**RPS10-NUDT3 Small ribosomal subunit protein eS10 in Homo sapiens**

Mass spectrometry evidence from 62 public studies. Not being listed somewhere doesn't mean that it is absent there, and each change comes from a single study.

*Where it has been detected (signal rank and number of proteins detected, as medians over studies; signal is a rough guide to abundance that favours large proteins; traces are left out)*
• A375R cells	no. 100 of 5600 (1 study)
• hESC-derived organoids	no. 150 of 7200 (1 study)
• MOLT-4 cells	no. 150 of 6100 (1 study)
• cultured adipocytes	no. 170 of 6000 (1 study)
• EOL-1 cells	no. 180 of 5900 (1 study)
• SD-1 cells	no. 180 of 5700 (1 study)
• tonsil	no. 160 of 5000 (1 study)
• HMC3 cells	no. 220 of 8200 (1 study)
• stem cell-derived islets	no. 180 of 4700 (1 study)
• PLB-985 cells	no. 200 of 5900 (1 study)
• ME-1 cells	no. 200 of 5800 (1 study)
• iPSC-derived myoblasts	no. 210 of 5700 (1 study)
• KG-1 cells	no. 220 of 6000 (1 study)
• SKM-1 cells	no. 220 of 6000 (1 study)
• OCI-AML3 cells	no. 230 of 6000 (1 study)
• HEL92.1.7 cells	no. 230 of 5800 (1 study)
• pancreatic islets	no. 210 of 4700 (1 study)
• PL-21 cells	no. 240 of 5700 (1 study)
• MM6 cells	no. 240 of 5900 (1 study)
• U937 cells	no. 230 of 5400 (2 studies, 210 to 250)
• SIG-M5 cells	no. 240 of 5800 (1 study)
• NB4 cells	no. 250 of 6000 (1 study)
• OCI-AML5 cells	no. 250 of 5900 (1 study)
• SET-2 cells	no. 250 of 5900 (1 study)
• Kasumi-1 cells	no. 250 of 5900 (1 study)
• UT-7 cells	no. 260 of 5900 (1 study)
• Mono-Mac-6 cells	no. 270 of 6000 (1 study)
• RS4;11 cells	no. 270 of 5800 (1 study)
• OCI-AML2 cells	no. 270 of 6100 (1 study)
• KG-1a cells	no. 270 of 6000 (1 study)
• iPSC-derived cardiac cells	no. 300 of 6800 (1 study)
• ACH-3P cells	no. 190 of 2600 (1 study)
• ML-2 cells	no. 290 of 5800 (1 study)
• SW1463 cells	no. 350 of 8600 (1 study)
• SW480 cells	no. 320 of 6500 (3 studies, 230 to 500)
• IMR-90 cells	no. 380 of 8500 (1 study)
• KGN cells	no. 270 of 4100 (1 study)
• cardiac organoids	no. 360 of 6600 (1 study)
• SCC61 cells	no. 270 of 3300 (1 study)
• iPSC-derived dopaminergic neurons	no. 470 of 8800 (1 study)
• PSN1 cells	no. 490 of 8900 (1 study)
• cancer cell lines	no. 460 of 7300 (1 study)
• HUVEC-CS cells	no. 420 of 5900 (1 study)
• SQ20B cells	no. 340 of 3200 (1 study)
• acute myeloid leukemia cells	no. 390 of 4300 (1 study)
• cultured cancer cells	no. 560 of 8300 (1 study)
• LS1034 cells	no. 540 of 7900 (1 study)
• GAMG cells	no. 530 of 7400 (1 study)
• ovarian tumor	no. 540 of 7300 (1 study)
• pluripotent stem cell-derived neurons	no. 460 of 4100 (1 study)
• coronary artery smooth muscle cells	no. 450 of 4000 (1 study)
• bone marrow plasma cells	no. 590 of 5900 (1 study)
• low-density neutrophils	no. 440 of 3200 (1 study)
• JSQ-3 cells	no. 510 of 3300 (1 study)
• meningioma	no. 450 of 2100 (1 study)
• HepaRG cells	no. 490 of 2200 (1 study)
• temporal artery	no. 730 of 4200 (1 study)
• MD55A3 cells	no. 1100 of 7700 (1 study)
• breast	no. 1100 of 7300 (1 study)
• neutrophils	no. 940 of 3900 (2 studies, 650 to 1200)
• N/TERT keratinocytes	no. 1100 of 4700 (1 study)
• meninges	no. 850 of 2400 (1 study)
• left ventricle	no. 1200 of 4400 (2 studies, 1000 to 1400)
• skeletal muscle fibers	no. 970 of 2800 (2 studies, 830 to 1100)
• occipital artery	no. 1200 of 4200 (1 study)
• left atrium	no. 1500 of 5300 (1 study)
• right atrium	no. 1500 of 5300 (1 study)
• thoracic aorta	no. 1800 of 6800 (1 study)
• iPSC-derived retinal pigment epithelium	no. 2100 of 7600 (1 study)
• skeletal muscle	no. 1600 of 4100 (2 studies, 850 to 2300)
• uterine fluid	no. 1200 of 2400 (1 study)
• MDA-MB-415 cells	no. 1900 of 4000 (1 study)
• sperm	no. 1500 of 2400 (2 studies, 1200 to 1800)
• olfactory bulb	no. 1900 of 2700 (1 study)
• BT-20 cells	no. 2500 of 4000 (1 study)
• organotypic epidermis	no. 3600 of 6700 (1 study)
• K029A cells	no. 4300 of 6300 (1 study)

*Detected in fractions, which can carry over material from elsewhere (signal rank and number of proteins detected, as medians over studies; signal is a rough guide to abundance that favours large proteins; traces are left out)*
• naive pluripotent stem cells, chromatin	no. 160 of 5600 (1 study)
• U937 cells, culture medium	no. 420 of 2100 (1 study)
• induced pluripotent stem cells, culture medium	no. 380 of 1600 (1 study)
• HEK293T cells, extracellular vesicles	no. 610 of 2100 (1 study)
• glioblastoma cells, culture medium	no. 660 of 2300 (1 study)
• SW480 cells, culture medium	no. 1100 of 5100 (1 study)
• LS1034 cells, culture medium	no. 1300 of 5700 (1 study)

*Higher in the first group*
• triple-negative breast tumor vs matched adjacent non-tumor tissue, in surgically resected breast tissue from patients with triple-negative breast cancer: 2.1-fold (n=9)

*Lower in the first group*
• day 25 vs day 0 of differentiation, in human cerebral organoids derived from stem cells: 1.4-fold (n=4)
• day 70 vs day 0 of differentiation, in human cerebral organoids derived from stem cells: 1.5-fold (n=4)
• day 120 vs day 0 of differentiation, in human cerebral organoids derived from stem cells: 1.5-fold (n=4)
• retinoic acid in 10% FBS for 6 days vs undifferentiated, in human SH-SY5Y neuroblastoma cells: 1.5-fold (n=3)

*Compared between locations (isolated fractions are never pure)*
• cultured fibroblasts vs cultured keratinocytes, in Homo sapiens: 1.7-fold higher (n=5)
• small extracellular vesicles vs cell lysate, in human SW480 colorectal cancer cells: 4.2-fold lower (n=3)
• large extracellular vesicles vs cell lysate, in human SW480 colorectal cancer cells: 4-fold lower (n=3)
• small membrane-bound remnants vs cell lysate, in human SW480 colorectal cancer cells: 2.2-fold lower (n=3)
• small extracellular vesicles vs cell lysate, in human SW620 colorectal cancer cells: 8.7-fold lower (n=3)
• large extracellular vesicles vs cell lysate, in human SW620 colorectal cancer cells: 4-fold lower (n=3)
• small membrane-bound remnants vs cell lysate, in human SW620 colorectal cancer cells: 1.6-fold lower (n=3)

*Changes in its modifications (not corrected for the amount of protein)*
• T118 phosphorylation (S4R435): HBSS starvation (1 h) vs fed DMEM, in human A549 cells: 2.4-fold lower (n=6)